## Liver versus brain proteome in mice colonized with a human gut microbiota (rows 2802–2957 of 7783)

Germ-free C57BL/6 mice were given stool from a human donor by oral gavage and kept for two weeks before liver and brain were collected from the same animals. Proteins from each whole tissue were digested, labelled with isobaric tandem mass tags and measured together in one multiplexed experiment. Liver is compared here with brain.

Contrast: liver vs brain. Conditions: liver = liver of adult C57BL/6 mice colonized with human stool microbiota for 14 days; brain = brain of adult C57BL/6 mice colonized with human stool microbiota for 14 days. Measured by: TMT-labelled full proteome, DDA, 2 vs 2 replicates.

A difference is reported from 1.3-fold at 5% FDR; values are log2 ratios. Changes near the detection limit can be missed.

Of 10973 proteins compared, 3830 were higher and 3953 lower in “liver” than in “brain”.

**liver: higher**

| gene name | accession | name | log2 ratio | consistent replicates | q |
| --- | --- | --- | --- | --- | --- |
| F8 | Q06194 | Coagulation factor VIII | +1.3 | 2/2 | 0.0008 |
| Pwwp2a | Q69Z61 | PWWP domain-containing protein 2A | +1.3 | 2/2 | 0.0007 |
| Baiap2l1 | Q9DBJ3 | BAR/IMD domain-containing adapter protein 2-like 1 | +1.3 | 2/2 | 0.0006 |
| Try10 | Q792Z1 | Trypsin 10 | +1.3 | 2/2 | 0.02 |
| Setd6 | Q9CWY3 | N-lysine methyltransferase SETD6 | +1.3 | 2/2 | 0.0006 |
| Mvd | Q99JF5 | Diphosphomevalonate decarboxylase | +1.3 | 2/2 | 0.001 |
| Slc29a1 | Q9JIM1 | Equilibrative nucleoside transporter 1 | +1.2 | 2/2 | 0.007 |
| Pir | Q9D711 | Pirin | +1.2 | 2/2 | 0.0006 |
| Ighv4-1 | A0A075B5R5 | Immunoglobulin heavy variable 4-1 | +1.2 | 2/2 | 0.003 |
| Naa16 | Q9DBB4 | N-alpha-acetyltransferase 16, NatA auxiliary subunit | +1.2 | 2/2 | 0.0006 |
| Eif2a | Q8BJW6 | Eukaryotic translation initiation factor 2A | +1.2 | 2/2 | 0.0006 |
| Mospd2 | Q9CWP6 | Motile sperm domain-containing protein 2 | +1.2 | 2/2 | 0.0006 |
| Ighv14-2 | A0A075B5R7 | Immunoglobulin heavy variable 14-2 | +1.2 | 2/2 | 0.03 |
| Q8BGN9 | Q8BGN9 | Required for drug-induced death protein 1 | +1.2 | 2/2 | 0.0009 |
| Tmed9 | Q99KF1 | Transmembrane emp24 domain-containing protein 9 | +1.2 | 2/2 | 0.0006 |
| Pnpla2 | Q8BJ56 | Patatin-like phospholipase domain-containing protein 2 | +1.2 | 2/2 | 0.0006 |
| Pccb | Q99MN9 | Propionyl-CoA carboxylase beta chain, mitochondrial | +1.2 | 2/2 | 0.0006 |
| Shtn1 | Q8K2Q9 | Shootin-1 | +1.2 | 2/2 | 0.0006 |
| Clec1b | Q9JL99 | C-type lectin domain family 1 member B | +1.2 | 2/2 | 0.0008 |
| Ptbp1 | P17225 | Polypyrimidine tract-binding protein 1 | +1.2 | 2/2 | 0.0006 |
| Svil | Q8K4L3 | Supervillin | +1.2 | 2/2 | 0.0006 |
| Rassf8 | Q8CJ96 | Ras association domain-containing protein 8 | +1.2 | 2/2 | 0.0009 |
| Txndc11 | Q8K2W3 | Thioredoxin domain-containing protein 11 | +1.2 | 2/2 | 0.001 |
| Rnpepl1 | G5E872 | Aminopeptidase RNPEPL1 | +1.2 | 2/2 | 0.001 |
| Mtf2 | Q02395 | Metal-response element-binding transcription factor 2 | +1.2 | 2/2 | 0.0006 |
| Timm17b | Q9Z0V7 | Mitochondrial import inner membrane translocase subunit Tim17-B | +1.2 | 2/2 | 0.0006 |
| Tmed6 | Q9CQG0 | Transmembrane emp24 domain-containing protein 6 | +1.2 | 2/2 | 0.04 |
| Rps17 | P63276 | Small ribosomal subunit protein eS17 | +1.2 | 2/2 | 0.0009 |
| Abcb6 | Q9DC29 | ATP-binding cassette sub-family B member 6 | +1.2 | 2/2 | 0.0006 |
| Usp40 | Q8BWR4 | Ubiquitin carboxyl-terminal hydrolase 40 | +1.2 | 2/2 | 0.0006 |
| Hm13 | Q9D8V0 | Signal peptide peptidase | +1.2 | 2/2 | 0.0006 |
| Tnxb | A0A5F8MPH8 | Tenascin XB | +1.2 | 2/2 | 0.0006 |
| Fbl | P35550 | rRNA 2'-O-methyltransferase fibrillarin | +1.2 | 2/2 | 0.0006 |
| Gpld1 | O70362 | Phosphatidylinositol-glycan-specific phospholipase D | +1.2 | 2/2 | 0.0008 |
| Rpl36 | P47964 | Large ribosomal subunit protein eL36 | +1.2 | 2/2 | 0.001 |
| Ptbp3 | Q8BHD7 | Polypyrimidine tract-binding protein 3 | +1.2 | 2/2 | 0.0007 |
| Misp3 | A0A087WQ89 | MISP family member 3 | +1.2 | 2/2 | 0.0006 |
| Slc5a8 | Q8BYF6 | Sodium-coupled monocarboxylate transporter 1 | +1.2 | 2/2 | 0.0006 |
| Vnn1 | Q9Z0K8 | Pantetheinase | +1.2 | 2/2 | 0.0006 |
| Glrx5 | Q80Y14 | Glutaredoxin-related protein 5, mitochondrial | +1.2 | 2/2 | 0.0006 |
| Idi1 | P58044 | Isopentenyl-diphosphate Delta-isomerase 1 | +1.2 | 2/2 | 0.0009 |
| Txndc15 | Q6P6J9 | Thioredoxin domain-containing protein 15 | +1.2 | 2/2 | 0.0007 |
| Cald1 | E9QA15 | Caldesmon 1 | +1.2 | 2/2 | 0.0006 |
| Pa2g4 | P50580 | Proliferation-associated protein 2G4 | +1.2 | 2/2 | 0.0006 |
| Pdcd7 | Q9WTY1 | Programmed cell death protein 7 | +1.2 | 2/2 | 0.002 |
| Htr2c | P34968 | 5-hydroxytryptamine receptor 2C | +1.2 | 2/2 | 0.001 |
| Tspan31 | Q9CQ88 | Tetraspanin-31 | +1.2 | 2/2 | 0.01 |
| Trmt1 | Q3TX08 | tRNA (guanine(26)-N(2))-dimethyltransferase | +1.2 | 2/2 | 0.001 |
| Eif1ad19 | F6YNI8 | Eukaryotic translation initiation factor 4C | +1.2 | 2/2 | 0.001 |
| Cdh1 | P09803 | Cadherin-1 | +1.2 | 2/2 | 0.0006 |
| Pyhin1 | Q8BV49 | Pyrin and HIN domain-containing protein 1 | +1.2 | 2/2 | 0.001 |
| Pdzk1 | Q9JIL4 | Na(+)/H(+) exchange regulatory cofactor NHE-RF3 | +1.2 | 2/2 | 0.0009 |
| Myd88 | P22366 | Myeloid differentiation primary response protein MyD88 | +1.2 | 2/2 | 0.0006 |
| Mmaa | Q8C7H1 | Methylmalonic aciduria type A homolog, mitochondrial | +1.2 | 2/2 | 0.0006 |
| Zmpste24 | Q80W54 | CAAX prenyl protease 1 homolog | +1.2 | 2/2 | 0.0006 |
| Rac2 | Q05144 | Ras-related C3 botulinum toxin substrate 2 | +1.2 | 2/2 | 0.0006 |
| Rxra | P28700 | Retinoic acid receptor RXR-alpha | +1.2 | 2/2 | 0.0006 |
| Ighv5-9-1 | A0A075B5Q6 | Immunoglobulin heavy variable 5-9-1 | +1.2 | 2/2 | 0.003 |
| Hsd17b12 | O70503 | Very-long-chain 3-oxoacyl-CoA reductase | +1.2 | 2/2 | 0.0006 |
| Vwa8 | Q8CC88 | von Willebrand factor A domain-containing protein 8 | +1.2 | 2/2 | 0.0006 |
| Umps | P13439 | Uridine 5'-monophosphate synthase | +1.2 | 2/2 | 0.0006 |
| Dpp7 | Q9ET22 | Dipeptidyl peptidase 2 | +1.2 | 2/2 | 0.0006 |
| Abcc9 | P70170 | ATP-binding cassette sub-family C member 9 | +1.2 | 2/2 | 0.0006 |
| Pdcd4 | Q61823 | Programmed cell death protein 4 | +1.2 | 2/2 | 0.003 |
| Acadsb | Q9DBL1 | Short/branched chain specific acyl-CoA dehydrogenase, mitochondrial | +1.2 | 2/2 | 0.0006 |
| Gpr180 | Q8BPS4 | Integral membrane protein GPR180 | +1.2 | 2/2 | 0.0006 |
| Dhrs11 | Q3U0B3 | Dehydrogenase/reductase SDR family member 11 | +1.2 | 2/2 | 0.0006 |
| Hemk1 | Q921L7 | MTRF1L release factor glutamine methyltransferase | +1.2 | 2/2 | 0.0008 |
| Memo1 | Q91VH6 | Protein MEMO1 | +1.2 | 2/2 | 0.0006 |
| Slc25a42 | Q8R0Y8 | Mitochondrial coenzyme A transporter SLC25A42 | +1.2 | 2/2 | 0.0006 |
| Xrcc5 | P27641 | X-ray repair cross-complementing protein 5 | +1.2 | 2/2 | 0.0006 |
| Srp68 | Q8BMA6 | Signal recognition particle subunit SRP68 | +1.2 | 2/2 | 0.0006 |
| Shc1 | P98083 | SHC-transforming protein 1 | +1.2 | 2/2 | 0.0006 |
| Tmem106a | Q8VC04 | Transmembrane protein 106A | +1.2 | 2/2 | 0.0007 |
| Arhgef37 | A1IGU4 | Rho guanine nucleotide exchange factor 37 | +1.2 | 2/2 | 0.0006 |
| Icam1 | P13597 | Intercellular adhesion molecule 1 | +1.2 | 2/2 | 0.0006 |
| Srp72 | F8VQC1 | Signal recognition particle subunit SRP72 | +1.2 | 2/2 | 0.0006 |
| Cast | P51125 | Calpastatin | +1.2 | 2/2 | 0.0006 |

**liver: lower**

| gene | accession | description | log2 ratio | consistent replicates | q |
| --- | --- | --- | --- | --- | --- |
| Actg1 | P63260 | Actin, cytoplasmic 2 | -1.5 | 2/2 | 0.0007 |
| Fam135b | Q9DAI6 | Protein FAM135B | -1.5 | 2/2 | 0.002 |
| Osbp2 | Q5QNQ6 | Oxysterol-binding protein 2 | -1.5 | 2/2 | 0.0006 |
| Adcy8 | P97490 | Adenylate cyclase type 8 | -1.5 | 2/2 | 0.0006 |
| Mrs2 | Q5NCE8 | Magnesium transporter MRS2 homolog, mitochondrial | -1.5 | 2/2 | 0.0008 |
| Srgap1 | Q91Z69 | SLIT-ROBO Rho GTPase-activating protein 1 | -1.5 | 2/2 | 0.0006 |
| Csrp1 | P97315 | Cysteine and glycine-rich protein 1 | -1.5 | 2/2 | 0.0006 |
| Galnt16 | Q9JJ61 | Polypeptide N-acetylgalactosaminyltransferase 16 | -1.5 | 2/2 | 0.0006 |
| Atp2a3 | Q64518 | Sarcoplasmic/endoplasmic reticulum calcium ATPase 3 | -1.5 | 2/2 | 0.0006 |
| Gja1 | P23242 | Gap junction alpha-1 protein | -1.5 | 2/2 | 0.001 |
| Adam15 | O88839 | Disintegrin and metalloproteinase domain-containing protein 15 | -1.5 | 2/2 | 0.0007 |
| Pde8b | E9Q4S1 | High affinity cAMP-specific and IBMX-insensitive 3',5'-cyclic phosphodiesterase 8B | -1.5 | 2/2 | 0.0006 |
| Srgap2 | Q91Z67 | SLIT-ROBO Rho GTPase-activating protein 2 | -1.5 | 2/2 | 0.0006 |
| Selenom | Q8VHC3 | Selenoprotein M | -1.5 | 2/2 | 0.0009 |
| Lrfn2 | Q80TG9 | Leucine-rich repeat and fibronectin type-III domain-containing protein 2 | -1.5 | 2/2 | 0.0006 |
| Shisa9 | Q9CZN4 | Protein shisa-9 | -1.5 | 2/2 | 0.0006 |
| Pcdhga6 | Q91XY2 | Protocadherin gamma A6 | -1.5 | 2/2 | 0.001 |
| Kcna4 | Q61423 | Potassium voltage-gated channel subfamily A member 4 | -1.5 | 2/2 | 0.0006 |
| Pycr2 | Q922Q4 | Pyrroline-5-carboxylate reductase 2 | -1.5 | 2/2 | 0.0006 |
| Xxylt1 | Q3U4G3 | Xyloside xylosyltransferase 1 | -1.5 | 2/2 | 0.0006 |
| C1qc | Q02105 | Complement C1q subcomponent subunit C | -1.5 | 2/2 | 0.0006 |
| Dipk1b | Q99ML4 | Divergent protein kinase domain 1B | -1.5 | 2/2 | 0.0007 |
| Lmtk3 | Q5XJV6 | Serine/threonine-protein kinase LMTK3 | -1.5 | 2/2 | 0.0006 |
| Chrna4 | O70174 | Neuronal acetylcholine receptor subunit alpha-4 | -1.5 | 2/2 | 0.0006 |
| Unc13c | Q8K0T7 | Protein unc-13 homolog C | -1.5 | 2/2 | 0.001 |
| Zfp446 | Q8C9M8 | Zinc finger protein 446 | -1.5 | 2/2 | 0.0006 |
| Ttc8 | Q8VD72 | Tetratricopeptide repeat protein 8 | -1.5 | 2/2 | 0.0006 |
| Kifbp | Q6ZPU9 | KIF-binding protein | -1.5 | 2/2 | 0.0006 |
| Grid2ip | Q0QWG9 | Delphilin | -1.5 | 2/2 | 0.0006 |
| Fxyd6 | Q9D164 | FXYD domain-containing ion transport regulator 6 | -1.5 | 2/2 | 0.001 |
| Kcnj6 | P48542 | G protein-activated inward rectifier potassium channel 2 | -1.5 | 2/2 | 0.0008 |
| Sipa1l1 | Q8C0T5 | Signal-induced proliferation-associated 1-like protein 1 | -1.5 | 2/2 | 0.0006 |
| Calcoco1 | Q8CGU1 | Calcium-binding and coiled-coil domain-containing protein 1 | -1.5 | 2/2 | 0.0006 |
| Cfl1 | P18760 | Cofilin-1 | -1.5 | 2/2 | 0.0006 |
| Rab2b | P59279 | Ras-related protein Rab-2B | -1.5 | 2/2 | 0.0006 |
| Ube2e2 | Q91W82 | Ubiquitin-conjugating enzyme E2 E2 | -1.5 | 2/2 | 0.0006 |
| Slc39a10 | Q6P5F6 | Zinc transporter ZIP10 | -1.5 | 2/2 | 0.0007 |
| Pcdh17 | E9PXF0 | Protocadherin 17 | -1.5 | 2/2 | 0.0006 |
| Gfod1 | Q3UHD2 | Glucose-fructose oxidoreductase domain-containing protein 1 | -1.5 | 2/2 | 0.0006 |
| Trim36 | Q80WG7 | E3 ubiquitin-protein ligase Trim36 | -1.5 | 2/2 | 0.001 |
| Psd2 | Q6P1I6 | PH and SEC7 domain-containing protein 2 | -1.5 | 2/2 | 0.0006 |
| Arpc1a | Q9R0Q6 | Actin-related protein 2/3 complex subunit 1A | -1.5 | 2/2 | 0.0006 |
| Slc39a6 | Q8C145 | Zinc transporter ZIP6 | -1.5 | 2/2 | 0.0006 |
| Pspc1 | Q8R326 | Paraspeckle component 1 | -1.5 | 2/2 | 0.0006 |
| Adgra1 | Q8C4G9 | Adhesion G protein-coupled receptor A1 | -1.5 | 2/2 | 0.0008 |
| Kcna3 | P16390 | Potassium voltage-gated channel subfamily A member 3 | -1.5 | 2/2 | 0.004 |
| Syne1 | Q6ZWR6 | Nesprin-1 | -1.5 | 2/2 | 0.0007 |
| Chrm4 | P32211 | Muscarinic acetylcholine receptor M4 | -1.5 | 2/2 | 0.0006 |
| Nphs2 | Q91X05 | Podocin | -1.5 | 2/2 | 0.0009 |
| Dgkq | Q6P5E8 | Diacylglycerol kinase theta | -1.5 | 2/2 | 0.0006 |
| Ppp4r4 | Q8C0Y0 | Serine/threonine-protein phosphatase 4 regulatory subunit 4 | -1.5 | 2/2 | 0.0006 |
| Fam89b | Q9QUI1 | Leucine repeat adapter protein 25 | -1.5 | 2/2 | 0.0009 |
| Rab31 | Q921E2 | Ras-related protein Rab-31 | -1.5 | 2/2 | 0.0007 |
| Rims2 | Q9EQZ7 | Regulating synaptic membrane exocytosis protein 2 | -1.5 | 2/2 | 0.0006 |
| Cltc | Q68FD5 | Clathrin heavy chain 1 | -1.5 | 2/2 | 0.0006 |
| Kcnj3 | P63250 | G protein-activated inward rectifier potassium channel 1 | -1.5 | 2/2 | 0.0006 |
| Neurl1 | Q923S6 | E3 ubiquitin-protein ligase NEURL1 | -1.5 | 2/2 | 0.0007 |
| Abl2 | Q4JIM5 | Tyrosine-protein kinase ABL2 | -1.5 | 2/2 | 0.0006 |
| Il1rapl1 | P59823 | Interleukin-1 receptor accessory protein-like 1 | -1.5 | 2/2 | 0.001 |
| Tox2 | A2A472 | TOX high mobility group box family member 2 | -1.5 | 2/2 | 0.0006 |
| Dlgap3 | Q6PFD5 | Disks large-associated protein 3 | -1.5 | 2/2 | 0.0006 |
| Slc24a3 | Q99PD7 | Sodium/potassium/calcium exchanger 3 | -1.5 | 2/2 | 0.001 |
| Phlda3 | Q9WV95 | Pleckstrin homology-like domain family A member 3 | -1.5 | 2/2 | 0.0006 |
| Gab2 | Q9Z1S8 | GRB2-associated-binding protein 2 | -1.5 | 2/2 | 0.001 |
| Neto1 | Q8R4I7 | Neuropilin and tolloid-like protein 1 | -1.5 | 2/2 | 0.001 |
| Dctn5 | Q9QZB9 | Dynactin subunit 5 | -1.5 | 2/2 | 0.0006 |
| Gdpd1 | Q9CRY7 | Lysophospholipase D GDPD1 | -1.5 | 2/2 | 0.0007 |
| Cdh20 | Q9Z0M3 | Cadherin-20 | -1.5 | 2/2 | 0.001 |
| Emb | P21995 | Embigin | -1.5 | 2/2 | 0.0006 |
| Ablim1 | Q8K4G5 | Actin-binding LIM protein 1 | -1.5 | 2/2 | 0.0006 |
| Sema4a | Q62178 | Semaphorin-4A | -1.5 | 2/2 | 0.0006 |
| Bex2 | Q9WTZ8 | Protein BEX2 | -1.5 | 2/2 | 0.002 |
| Arhgap21 | Q6DFV3 | Rho GTPase-activating protein 21 | -1.5 | 2/2 | 0.0006 |
| Purb | O35295 | Transcriptional regulator protein Pur-beta | -1.5 | 2/2 | 0.0006 |
| Tmem51 | Q99LG1 | Transmembrane protein 51 | -1.5 | 2/2 | 0.0006 |
| Abca5 | Q8K448 | Cholesterol transporter ABCA5 | -1.5 | 2/2 | 0.002 |
| Josd2 | Q9CR30 | Josephin-2 | -1.5 | 2/2 | 0.001 |
| Cracd | Q5PR69 | Capping protein-inhibiting regulator of actin dynamics | -1.5 | 2/2 | 0.0006 |